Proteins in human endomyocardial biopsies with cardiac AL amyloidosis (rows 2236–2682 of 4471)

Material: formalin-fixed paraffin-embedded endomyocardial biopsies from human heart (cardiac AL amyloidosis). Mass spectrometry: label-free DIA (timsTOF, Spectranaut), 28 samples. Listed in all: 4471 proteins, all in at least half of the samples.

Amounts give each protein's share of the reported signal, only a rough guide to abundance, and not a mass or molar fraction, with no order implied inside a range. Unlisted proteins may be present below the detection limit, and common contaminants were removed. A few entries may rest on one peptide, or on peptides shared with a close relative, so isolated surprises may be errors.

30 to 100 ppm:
symbol,protein id,description
AASS,Q9UDR5,"Alpha-aminoadipic semialdehyde synthase, mitochondrial"
ABCB8,Q9NUT2,Mitochondrial potassium channel ATP-binding subunit
ABCF3,Q9NUQ8,ATP-binding cassette sub-family F member 3
ABI1,Q8IZP0,Abl interactor 1
ABLIM2,Q6H8Q1,Actin-binding LIM protein 2
ACOT2,P49753,"Acyl-coenzyme A thioesterase 2, mitochondrial"
ACOX3,O15254,Peroxisomal acyl-coenzyme A oxidase 3
ACP2,P11117,Lysosomal acid phosphatase
ACSF2,Q96CM8,"Medium-chain acyl-CoA ligase ACSF2, mitochondrial"
ACSF3,Q4G176,"Malonate--CoA ligase ACSF3, mitochondrial"
ACTL6A,O96019,Actin-like protein 6A
ACTR10,Q9NZ32,Actin-related protein 10
ADK,P55263,Adenosine kinase
AGFG1,P52594,Arf-GAP domain and FG repeat-containing protein 1
AGO2,Q9UKV8,Protein argonaute-2
AIMP1,Q12904,Aminoacyl tRNA synthase complex-interacting multifunctional protein 1
AIP,O00170,AH receptor-interacting protein
AKAP1,Q92667,"A-kinase anchor protein 1, mitochondrial"
AKAP12,Q02952,A-kinase anchor protein 12
AKR1C3,P42330,Aldo-keto reductase family 1 member C3
ALDH1L1,O75891,Cytosolic 10-formyltetrahydrofolate dehydrogenase
ALDH3B1,P43353,Aldehyde dehydrogenase family 3 member B1
ALPK3,Q96L96,Alpha-protein kinase 3
ALYREF,Q86V81,THO complex subunit 4
AMT,P48728,"Aminomethyltransferase, mitochondrial"
ANK1,P16157,Ankyrin-1
ANK2,Q01484,Ankyrin-2
ANP32B,Q92688,Acidic leucine-rich nuclear phosphoprotein 32 family member B
AP1B1,Q10567,AP-1 complex subunit beta-1
AP1G1,O43747,AP-1 complex subunit gamma-1
AP1M1,Q9BXS5,AP-1 complex subunit mu-1
AP3B1,O00203,AP-3 complex subunit beta-1
AP3D1,O14617,AP-3 complex subunit delta-1
APOA5,Q6Q788,Apolipoprotein A-V
APOB,P04114,Apolipoprotein B-100
APOL2,Q9BQE5,Apolipoprotein L2
AQP1,P29972,Aquaporin-1
ARFIP1,P53367,Arfaptin-1
ARHGEF7,Q14155,Rho guanine nucleotide exchange factor 7
ARIH2,O95376,E3 ubiquitin-protein ligase ARIH2
ARSA,P15289,Arylsulfatase A
ATP1B3,P54709,Sodium/potassium-transporting ATPase subunit beta-3
ATP6V1A,P38606,V-type proton ATPase catalytic subunit A
ATP6V1G1,O75348,V-type proton ATPase subunit G 1
ATP6V1H,Q9UI12,V-type proton ATPase subunit H
ATXN10,Q9UBB4,Ataxin-10
BAG5,Q9UL15,BAG family molecular chaperone regulator 5
BCAP29,Q9UHQ4,B-cell receptor-associated protein 29
BDH2,Q9BUT1,Dehydrogenase/reductase SDR family member 6
BIN1,O00499,Myc box-dependent-interacting protein 1
BRK1,Q8WUW1,Protein BRICK1
BROX,Q5VW32,BRO1 domain-containing protein BROX
BST2,Q10589,Bone marrow stromal antigen 2
C1orf198,Q9H425,Uncharacterized protein C1orf198
C2,P06681,Complement C2
C8A,P07357,Complement component C8 alpha chain
CA4,P22748,Carbonic anhydrase 4
CAB39,Q9Y376,Calcium-binding protein 39
CARS1,P49589,"Cysteine--tRNA ligase, cytoplasmic"
CARS2,Q9HA77,"Probable cysteine--tRNA ligase, mitochondrial"
CCAR2,Q8N163,Cell cycle and apoptosis regulator protein 2
CCDC47,Q96A33,PAT complex subunit CCDC47
CCDC51,Q96ER9,Mitochondrial potassium channel
CCS,O14618,Copper chaperone for superoxide dismutase
CD109,Q6YHK3,CD109 antigen
CD44,P16070,CD44 antigen
CDC5L,Q99459,Cell division cycle 5-like protein
CDK5RAP3,Q96JB5,CDK5 regulatory subunit-associated protein 3
CFHR5,Q9BXR6,Complement factor H-related protein 5
CFI,P05156,Complement factor I
CGNL1,Q0VF96,Cingulin-like protein 1
CHPT1,Q8WUD6,Cholinephosphotransferase 1
CHST9,Q7L1S5,Carbohydrate sulfotransferase 9
CKAP5,Q14008,Cytoskeleton-associated protein 5
CLASP1,Q7Z460,CLIP-associating protein 1
CMAS,Q8NFW8,N-acylneuraminate cytidylyltransferase
CMC2,Q9NRP2,COX assembly mitochondrial protein 2 homolog
CMYA5,Q8N3K9,Cardiomyopathy-associated protein 5
CNBP,P62633,CCHC-type zinc finger nucleic acid binding protein
COMMD8,Q9NX08,COMM domain-containing protein 8
COPG1,Q9Y678,Coatomer subunit gamma-1
COPS5,Q92905,COP9 signalosome complex subunit 5
COPS7A,Q9UBW8,COP9 signalosome complex subunit 7a
COX17,Q14061,Cytochrome c oxidase copper chaperone
CPOX,P36551,"Oxygen-dependent coproporphyrinogen-III oxidase, mitochondrial"
CRYL1,Q9Y2S2,Lambda-crystallin homolog
CSDC2,Q9Y534,Cold shock domain-containing protein C2
CSNK1A1,P48729,Casein kinase I isoform alpha
CSPG4,Q6UVK1,Chondroitin sulfate proteoglycan 4
CUL3,Q13618,Cullin-3
CYRIA,Q9H0Q0,CYFIP-related Rac1 interactor A
CYRIB,Q9NUQ9,CYFIP-related Rac1 interactor B
CYTH3,O43739,Cytohesin-3
DBN1,Q16643,Drebrin
DBNL,Q9UJU6,Drebrin-like protein
DCAF8,Q5TAQ9,DDB1- and CUL4-associated factor 8
DCAKD,Q8WVC6,Dephospho-CoA kinase domain-containing protein
DCLK1,O15075,Serine/threonine-protein kinase DCLK1
DCTN4,Q9UJW0,Dynactin subunit 4
DDX19A,Q9NUU7,ATP-dependent RNA helicase DDX19A
DEFA5,Q01523,Defensin alpha 5
DEK,P35659,Protein DEK
DHRS7,Q9Y394,Dehydrogenase/reductase SDR family member 7
DHRS7B,Q6IAN0,Dehydrogenase/reductase SDR family member 7B
DHTKD1,Q96HY7,2-oxoadipate dehydrogenase complex component E1
DHX30,Q7L2E3,ATP-dependent RNA helicase DHX30
DKK3,Q9UBP4,Dickkopf-related protein 3
DNAJA4,Q8WW22,DnaJ homolog subfamily A member 4
DNAJC19,Q96DA6,Mitochondrial import inner membrane translocase subunit TIM14
DNAJC3,Q13217,DnaJ homolog subfamily C member 3
DNM1,Q05193,Dynamin-1
DNM3,Q9UQ16,Dynamin-3
DNMBP,Q6XZF7,Dynamin-binding protein
DRG2,P55039,Developmentally-regulated GTP-binding protein 2
DUT,P33316,"Deoxyuridine 5'-triphosphate nucleotidohydrolase, mitochondrial"
DYNC1I1,O14576,Cytoplasmic dynein 1 intermediate chain 1
EARS2,Q5JPH6,"Nondiscriminating glutamyl-tRNA synthetase EARS2, mitochondrial"
EBP,Q15125,"3-beta-hydroxysteroid-Delta(8),Delta(7)-isomerase"
EDC4,Q6P2E9,Enhancer of mRNA-decapping protein 4
EEA1,Q15075,Early endosome antigen 1
EEF1E1,O43324,Eukaryotic translation elongation factor 1 epsilon-1
EEFSEC,P57772,Selenocysteine-specific elongation factor
EIF2B2,P49770,Translation initiation factor eIF2B subunit beta
EIF2S3,P41091,Eukaryotic translation initiation factor 2 subunit 3
EIF3H,O15372,Eukaryotic translation initiation factor 3 subunit H
EMC1,Q8N766,ER membrane protein complex subunit 1
EMC3,Q9P0I2,ER membrane protein complex subunit 3
EMC4,Q5J8M3,ER membrane protein complex subunit 4
EMC6,Q9BV81,ER membrane protein complex subunit 6
ENAH,Q8N8S7,Protein enabled homolog
ENOPH1,Q9UHY7,Enolase-phosphatase E1
ENTPD1,P49961,Ectonucleoside triphosphate diphosphohydrolase 1
EOGT,Q5NDL2,EGF domain-specific O-linked N-acetylglucosamine transferase
EPB41,P11171,Protein 4.1
EPB42,P16452,Protein 4.2
EPHX2,P34913,Bifunctional epoxide hydrolase 2
EPS15,P42566,Epidermal growth factor receptor substrate 15
ERGIC1,Q969X5,Endoplasmic reticulum-Golgi intermediate compartment protein 1
ERLIN1,O75477,Erlin-1
ERLIN2,O94905,Erlin-2
EXOC2,Q96KP1,Exocyst complex component 2
F7,P08709,Coagulation factor VII
FAF1,Q9UNN5,FAS-associated factor 1
FAM136A,Q96C01,Protein FAM136A
FBLN2,P98095,Fibulin-2
FCGRT,P55899,IgG receptor FcRn large subunit p51
FDPS,P14324,Farnesyl pyrophosphate synthase
FHIT,P49789,Bis(5'-adenosyl)-triphosphatase
FILIP1,Q7Z7B0,Filamin-A-interacting protein 1
FKBP4,Q02790,Peptidyl-prolyl cis-trans isomerase FKBP4
FNTA,P49354,Protein farnesyltransferase/geranylgeranyltransferase type-1 subunit alpha
FUCA1,P04066,Tissue alpha-L-fucosidase
FYCO1,Q9BQS8,FYVE and coiled-coil domain-containing protein 1
FYTTD1,Q96QD9,UAP56-interacting factor
G6PD,P11413,Glucose-6-phosphate 1-dehydrogenase
GADD45GIP1,Q8TAE8,Large ribosomal subunit protein mL64
GALK1,P51570,Galactokinase
GALT,P07902,Galactose-1-phosphate uridylyltransferase
GAPVD1,Q14C86,GTPase-activating protein and VPS9 domain-containing protein 1
GAS6,Q14393,Growth arrest-specific protein 6
GCLC,P48506,Glutamate--cysteine ligase catalytic subunit
GCSH,P23434,"Glycine cleavage system H protein, mitochondrial"
GFUS,Q13630,GDP-L-fucose synthase
GLRX3,O76003,Glutaredoxin-3
GMPPB,Q9Y5P6,Mannose-1-phosphate guanylyltransferase catalytic subunit beta
GMPS,P49915,GMP synthase [glutamine-hydrolyzing]
GNAI3,P08754,Guanine nucleotide-binding protein G(i) subunit alpha-3
GORASP2,Q9H8Y8,Golgi reassembly-stacking protein 2
GPAT3,Q53EU6,Glycerol-3-phosphate acyltransferase 3
GPC4,O75487,Glypican-4
GRSF1,Q12849,G-rich sequence factor 1
GSK3B,P49841,Glycogen synthase kinase-3 beta
GSS,P48637,Glutathione synthetase
GTF2I,P78347,General transcription factor II-I
H6PD,O95479,GDH/6PGL endoplasmic bifunctional protein
HCFC1,P51610,Host cell factor 1
HDGF,P51858,Hepatoma-derived growth factor
HDGFL3,Q9Y3E1,Hepatoma-derived growth factor-related protein 3
HGS,O14964,Hepatocyte growth factor-regulated tyrosine kinase substrate
HIP1,O00291,Huntingtin-interacting protein 1
HMGCL,P35914,"Hydroxymethylglutaryl-CoA lyase, mitochondrial"
HNRNPUL1,Q9BUJ2,Heterogeneous nuclear ribonucleoprotein U-like protein 1
HSPA12A,O43301,Heat shock 70 kDa protein 12A
HSPA12B,Q96MM6,Heat shock 70 kDa protein 12B
HSPBP1,Q9NZL4,Hsp70-binding protein 1
IAH1,Q2TAA2,Isoamyl acetate-hydrolyzing esterase 1 homolog
IGBP1,P78318,Immunoglobulin-binding protein 1
IGF2,P01344,Insulin-like growth factor 2
IGF2R,P11717,Cation-independent mannose-6-phosphate receptor
IGHV3-49,A0A0A0MS15,Immunoglobulin heavy variable 3-49
IGHV3-7,P01780,Immunoglobulin heavy variable 3-7
IGHV3-9/IGHV3-43D,P01782,Immunoglobulin heavy variable 3-9
IGKV3D-20,A0A0C4DH25,Immunoglobulin kappa variable 3D-20
IKBIP,Q70UQ0,Inhibitor of nuclear factor kappa-B kinase-interacting protein
IMPDH2,P12268,Inosine-5'-monophosphate dehydrogenase 2
INPP4B,O15327,Inositol polyphosphate 4-phosphatase type II
IPO13,O94829,Importin-13
ISCU,Q9H1K1,Iron-sulfur cluster assembly enzyme ISCU
ISLR,O14498,Immunoglobulin superfamily containing leucine-rich repeat protein
ITGA2B,P08514,Integrin alpha-IIb
ITGA6,P23229,Integrin alpha-6
KCNF1,Q9H3M0,Voltage-gated potassium channel regulatory subunit KCNF1
KLC2,Q9H0B6,Kinesin light chain 2
KLHL31,Q9H511,Kelch-like protein 31
KLKB1,P03952,Plasma kallikrein
KPNA6,O60684,Importin subunit alpha-7
KYAT1,Q16773,Kynurenine--oxoglutarate transaminase 1
KYAT3,Q6YP21,Kynurenine--oxoglutarate transaminase 3
LCMT1,Q9UIC8,Leucine carboxyl methyltransferase 1
LGALS7,P47929,Galectin-7
LGALS8,O00214,Galectin-8
LIMA1,Q9UHB6,LIM domain and actin-binding protein 1
LPCAT3,Q6P1A2,Lysophospholipid acyltransferase 5
LRRFIP1,Q32MZ4,Leucine-rich repeat flightless-interacting protein 1
LRRFIP2,Q9Y608,Leucine-rich repeat flightless-interacting protein 2
LSM5,Q9Y4Y9,U6 snRNA-associated Sm-like protein LSm5
MAIP1,Q8WWC4,"m-AAA protease-interacting protein 1, mitochondrial"
MAP1A,P78559,Microtubule-associated protein 1A
MAP2K1,Q02750,Dual specificity mitogen-activated protein kinase kinase 1
MAP2K4,P45985,Dual specificity mitogen-activated protein kinase kinase 4
MAPK8IP3,Q9UPT6,C-Jun-amino-terminal kinase-interacting protein 3
MAPKAPK3,Q16644,MAP kinase-activated protein kinase 3
MARCKS,P29966,Myristoylated alanine-rich C-kinase substrate
MBNL1,Q9NR56,Muscleblind-like protein 1
MDP1,Q86V88,Magnesium-dependent phosphatase 1
MECP2,P51608,Methyl-CpG-binding protein 2
MFF,Q9GZY8,Mitochondrial fission factor
MINDY1,Q8N5J2,Ubiquitin carboxyl-terminal hydrolase MINDY-1
MMP2,P08253,72 kDa type IV collagenase
MPO,P05164,Myeloperoxidase
MRPL11,Q9Y3B7,Large ribosomal subunit protein uL11m
MRPL21,Q7Z2W9,Large ribosomal subunit protein bL21m
MRPL23,Q16540,Large ribosomal subunit protein uL23m
MRPL34,Q9BQ48,Large ribosomal subunit protein bL34m
MRPL41,Q8IXM3,Large ribosomal subunit protein mL41
MRPL43,Q8N983,Large ribosomal subunit protein mL43
MRPL46,Q9H2W6,Large ribosomal subunit protein mL46
MRPL49,Q13405,Large ribosomal subunit protein mL49
MRPS14,O60783,Small ribosomal subunit protein uS14m
MRPS17,Q9Y2R5,Small ribosomal subunit protein uS17m
MRPS18A,Q9NVS2,Large ribosomal subunit protein mL66
MRPS2,Q9Y399,Small ribosomal subunit protein uS2m
MRPS25,P82663,Small ribosomal subunit protein mS25
MSRB3,Q8IXL7,Methionine-R-sulfoxide reductase B3
MTAP,Q13126,S-methyl-5'-thioadenosine phosphorylase
MTM1,Q13496,Myotubularin
MTOR,P42345,Serine/threonine-protein kinase mTOR
MYG1,Q9HB07,MYG1 exonuclease
MYLK,Q15746,"Myosin light chain kinase, smooth muscle"
MYO18B,Q8IUG5,Unconventional myosin-XVIIIb
MYO1D,O94832,Unconventional myosin-Id
NADK2,Q4G0N4,"NAD kinase 2, mitochondrial"
NANS,Q9NR45,N-acetylneuraminate-9-phosphate synthase
NAPG,Q99747,Gamma-soluble NSF attachment protein
NAPRT,Q6XQN6,Nicotinate phosphoribosyltransferase
NBEA,Q8NFP9,Neurobeachin
NIF3L1,Q9GZT8,NIF3-like protein 1
NME1,P15531,Nucleoside diphosphate kinase A
NOMO2,Q5JPE7,BOS complex subunit NOMO2
NOTCH3,Q9UM47,Neurogenic locus notch homolog protein 3
NRM,Q8IXM6,Nurim
NSDHL,Q15738,"Sterol-4-alpha-carboxylate 3-dehydrogenase, decarboxylating"
NT5C,Q8TCD5,"5'(3')-deoxyribonucleotidase, cytosolic type"
NTN4,Q9HB63,Netrin-4
NTPCR,Q9BSD7,Cancer-related nucleoside-triphosphatase
NUBP1,P53384,Cytosolic Fe-S cluster assembly factor NUBP1
NUDT19,A8MXV4,Acyl-coenzyme A diphosphatase NUDT19
NUDT3,O95989,Diphosphoinositol polyphosphate phosphohydrolase 1
NUMA1,Q14980,Nuclear mitotic apparatus protein 1
NUP93,Q8N1F7,Nuclear pore complex protein Nup93
NUTF2,P61970,Nuclear transport factor 2
OGDHL,Q9ULD0,"2-oxoglutarate dehydrogenase-like, mitochondrial"
OMA1,Q96E52,"Metalloendopeptidase OMA1, mitochondrial"
OSBPL1A,Q9BXW6,Oxysterol-binding protein-related protein 1
OTUD6B,Q8N6M0,Deubiquitinase OTUD6B
PACSIN2,Q9UNF0,Protein kinase C and casein kinase substrate in neurons protein 2
PALM,O75781,Paralemmin-1
PCBP3,P57721,Poly(rC)-binding protein 3
PDCD10,Q9BUL8,Programmed cell death protein 10
PDK3,Q15120,"[Pyruvate dehydrogenase (acetyl-transferring)] kinase isozyme 3, mitochondrial"
PDLIM2,Q96JY6,PDZ and LIM domain protein 2
PEA15,Q15121,Astrocytic phosphoprotein PEA-15
PFAS,O15067,Phosphoribosylformylglycinamidine synthase
PFDN5,Q99471,Prefoldin subunit 5
PGM2,Q96G03,Phosphopentomutase
PHKG1,Q16816,"Phosphorylase b kinase gamma catalytic chain, skeletal muscle/heart isoform"
PIGU,Q9H490,GPI-anchor transamidase component PIGU
PITHD1,Q9GZP4,PITH domain-containing protein 1
PITPNB,P48739,Phosphatidylinositol transfer protein beta isoform
PLCXD3,Q63HM9,PI-PLC X domain-containing protein 3
PLIN5,Q00G26,Perilipin-5
PLPP3,O14495,Phospholipid phosphatase 3
PLPP7,Q8NBV4,Inactive phospholipid phosphatase 7
PML,P29590,Protein PML
PNPLA6,Q8IY17,Patatin-like phospholipase domain-containing protein 6
POFUT1,Q9H488,GDP-fucose protein O-fucosyltransferase 1
PON2,Q15165,Serum paraoxonase/arylesterase 2
POR,P16435,NADPH--cytochrome P450 reductase
PPIL3,Q9H2H8,Peptidyl-prolyl cis-trans isomerase-like 3
PPM1A,P35813,Protein phosphatase 1A
PPME1,Q9Y570,Protein phosphatase methylesterase 1
PPP1R12A,O14974,Protein phosphatase 1 regulatory subunit 12A
PPP1R14C,Q8TAE6,Protein phosphatase 1 regulatory subunit 14C
PPP2CA,P67775,Serine/threonine-protein phosphatase 2A catalytic subunit alpha isoform
PPP2R5E,Q16537,Serine/threonine-protein phosphatase 2A 56 kDa regulatory subunit epsilon isoform
PREP,P48147,Prolyl endopeptidase
PRKAA1,Q13131,5'-AMP-activated protein kinase catalytic subunit alpha-1
PRKAB2,O43741,5'-AMP-activated protein kinase subunit beta-2
PRKACB,P22694,cAMP-dependent protein kinase catalytic subunit beta
PRKAG1,P54619,5'-AMP-activated protein kinase subunit gamma-1
PRKDC,P78527,DNA-dependent protein kinase catalytic subunit
PRNP,P04156,Major prion protein
PRPF19,Q9UMS4,Pre-mRNA-processing factor 19
PSMB7,Q99436,Proteasome subunit beta type-7
PSMC6,P62333,26S proteasome regulatory subunit 10B
PSMD6,Q15008,26S proteasome non-ATPase regulatory subunit 6
PTGES3,Q15185,Prostaglandin E synthase 3
PTK2,Q05397,Focal adhesion kinase 1
PTPMT1,Q8WUK0,Phosphatidylglycerophosphatase and protein-tyrosine phosphatase 1
PTPN23,Q9H3S7,Tyrosine-protein phosphatase non-receptor type 23
PTRHD1,Q6GMV3,Putative peptidyl-tRNA hydrolase PTRHD1
PYURF,Q96I23,"Protein preY, mitochondrial"
QDPR,P09417,Dihydropteridine reductase
RAB12,Q6IQ22,Ras-related protein Rab-12
RAB22A,Q9UL26,Ras-related protein Rab-22A
RAB24,Q969Q5,Ras-related protein Rab-24
RAB9B,Q9NP90,Ras-related protein Rab-9B
RABGAP1,Q9Y3P9,Rab GTPase-activating protein 1
RABGAP1L,Q5R372,Rab GTPase-activating protein 1-like
RAD21,O60216,Double-strand-break repair protein rad21 homolog
RALA,P11233,Ras-related protein Ral-A
RASIP1,Q5U651,Ras-interacting protein 1
RBM14,Q96PK6,RNA-binding protein 14
RBM24,Q9BX46,RNA-binding protein 24
RBM39,Q14498,RNA-binding protein 39
RBM8A,Q9Y5S9,RNA-binding protein 8A
RBPMS2,Q6ZRY4,RNA-binding protein with multiple splicing 2
RHEB,Q15382,GTP-binding protein Rheb
RHOG,P84095,Rho-related GTP-binding protein RhoG
RHOT2,Q8IXI1,Mitochondrial Rho GTPase 2
RNPEP,Q9H4A4,Aminopeptidase B
RPA1,P27694,Replication protein A 70 kDa DNA-binding subunit
RPL38,P63173,Large ribosomal subunit protein eL38
RPS6KA3,P51812,Ribosomal protein S6 kinase alpha-3
RRAGC,Q9HB90,Ras-related GTP-binding protein C
RRM2B,Q7LG56,Ribonucleoside-diphosphate reductase subunit M2 B
SAMHD1,Q9Y3Z3,Deoxynucleoside triphosphate triphosphohydrolase SAMHD1
SDHAF2,Q9NX18,"Succinate dehydrogenase assembly factor 2, mitochondrial"
SDSL,Q96GA7,Serine dehydratase-like
SEC24B,O95487,Protein transport protein Sec24B
SELENOI,Q9C0D9,Ethanolaminephosphotransferase 1
SEPHS1,P49903,"Selenide, water dikinase 1"
SEPTIN10,Q9P0V9,Septin-10
SF1,Q15637,Splicing factor 1
SF3B1,O75533,Splicing factor 3B subunit 1
SFXN4,Q6P4A7,Sideroflexin-4
SH3GL1,Q99961,Endophilin-A2
SH3GL2,Q99962,Endophilin-A1
SHMT2,P34897,"Serine hydroxymethyltransferase, mitochondrial"
SLC16A1,P53985,Monocarboxylate transporter 1
SLC25A1,P53007,"Tricarboxylate transport protein, mitochondrial"
SLC25A13,Q9UJS0,"Electrogenic aspartate/glutamate antiporter SLC25A13, mitochondrial"
SLC29A1,Q99808,Equilibrative nucleoside transporter 1
SLC4A7,Q9Y6M7,Sodium bicarbonate cotransporter 3
SMAD3,P84022,Mothers against decapentaplegic homolog 3
SMAP1,Q8IYB5,Stromal membrane-associated protein 1
SMARCD3,Q6STE5,SWI/SNF-related matrix-associated actin-dependent regulator of chromatin subfamily D member 3
SMS,P52788,Spermine synthase
SMTN,P53814,Smoothelin
SNAP29,O95721,Synaptosomal-associated protein 29
SNRNP200,O75643,U5 small nuclear ribonucleoprotein 200 kDa helicase
SNTB1,Q13884,Beta-1-syntrophin
SNX1,Q13596,Sorting nexin-1
SNX12,Q9UMY4,Sorting nexin-12
SNX6,Q9UNH7,Sorting nexin-6
SORT1,Q99523,Sortilin
SPAG9,O60271,C-Jun-amino-terminal kinase-interacting protein 4
SPON2,Q9BUD6,Spondin-2
SSB,P05455,Lupus La protein
SSC5D,A1L4H1,Soluble scavenger receptor cysteine-rich domain-containing protein SSC5D
STAT3,P40763,Signal transducer and activator of transcription 3
STIM1,Q13586,Stromal interaction molecule 1
STK24,Q9Y6E0,Serine/threonine-protein kinase 24
STRBP,Q96SI9,Spermatid perinuclear RNA-binding protein
STX4,Q12846,Syntaxin-4
STYXL2,Q5VZP5,Serine/threonine/tyrosine-interacting-like protein 2
SULF2,Q8IWU5,Extracellular sulfatase Sulf-2
SWAP70,Q9UH65,Switch-associated protein 70
SYNJ2BP,P57105,Synaptojanin-2-binding protein
SYPL2,Q5VXT5,Synaptophysin-like protein 2
TAOK3,Q9H2K8,Serine/threonine-protein kinase TAO3
TAP2,Q03519,Antigen peptide transporter 2
TBRG4,Q969Z0,FAST kinase domain-containing protein 4
TES,Q9UGI8,Testin
THRAP3,Q9Y2W1,Thyroid hormone receptor-associated protein 3
THY1,P04216,Thy-1 membrane glycoprotein
TIMM22,Q9Y584,Mitochondrial import inner membrane translocase subunit Tim22
TK2,O00142,"Thymidine kinase 2, mitochondrial"
TMED2,Q15363,Transmembrane emp24 domain-containing protein 2
TMEM11,P17152,"Transmembrane protein 11, mitochondrial"
TMEM126B,Q8IUX1,"Complex I assembly factor TMEM126B, mitochondrial"
TMEM167A,Q8TBQ9,Protein kish-A
TMEM38B,Q9NVV0,Trimeric intracellular cation channel type B
TMX1,Q9H3N1,Thioredoxin-related transmembrane protein 1
TNPO2,O14787,Transportin-2
TOMM7,Q9P0U1,Mitochondrial import receptor subunit TOM7 homolog
TOP2B,Q02880,DNA topoisomerase 2-beta
TP53I3,Q53FA7,Quinone oxidoreductase PIG3
TPPP3,Q9BW30,Tubulin polymerization-promoting protein family member 3
TPSB2/TPSAB1,P20231,Tryptase beta-2
TRIM63,Q969Q1,E3 ubiquitin-protein ligase TRIM63
TRIP10,Q15642,Cdc42-interacting protein 4
TRMT10C,Q7L0Y3,tRNA methyltransferase 10 homolog C
TSKU,Q8WUA8,Tsukushi
TTC38,Q5R3I4,Tetratricopeptide repeat protein 38
TTLL12,Q14166,Tubulin--tyrosine ligase-like protein 12
TUBG1,P23258,Tubulin gamma-1 chain
TXLNB,Q8N3L3,Beta-taxilin
TXNDC12,O95881,Thioredoxin domain-containing protein 12
TXNIP,Q9H3M7,Thioredoxin-interacting protein
TYMP,P19971,Thymidine phosphorylase
UBA3,Q8TBC4,NEDD8-activating enzyme E1 catalytic subunit
UBE2D1,P51668,Ubiquitin-conjugating enzyme E2 D1
UBE4B,O95155,Ubiquitin conjugation factor E4 B
UBL4A,P11441,Ubiquitin-like protein 4A
UBR4,Q5T4S7,E3 ubiquitin-protein ligase UBR4
UCHL5,Q9Y5K5,Ubiquitin carboxyl-terminal hydrolase isozyme L5
UFL1,O94874,E3 UFM1-protein ligase 1
UQCC2,Q9BRT2,Ubiquinol-cytochrome c reductase complex assembly factor 2
USP9X,Q93008,Ubiquitin carboxyl-terminal hydrolase 9X
VAT1L,Q9HCJ6,Synaptic vesicle membrane protein VAT-1 homolog-like
VBP1,P61758,Prefoldin subunit 3
VLDLR,P98155,Very low-density lipoprotein receptor
VPS16,Q9H269,Vacuolar protein sorting-associated protein 16 homolog
VPS25,Q9BRG1,Vacuolar protein-sorting-associated protein 25
VPS39,Q96JC1,Vam6/Vps39-like protein
VPS4A,Q9UN37,Vacuolar protein sorting-associated protein 4A
WARS2,Q9UGM6,"Tryptophan--tRNA ligase, mitochondrial"
WASF2,Q9Y6W5,Actin-binding protein WASF2
WASHC4,Q2M389,WASH complex subunit 4
WASHC5,Q12768,WASH complex subunit 5
WDR13,Q9H1Z4,WD repeat-containing protein 13
WDR44,Q5JSH3,WD repeat-containing protein 44
WDR82,Q6UXN9,WD repeat-containing protein 82
XPNPEP3,Q9NQH7,Xaa-Pro aminopeptidase 3
XPO1,O14980,Exportin-1
ZW10,O43264,Centromere/kinetochore protein zw10 homolog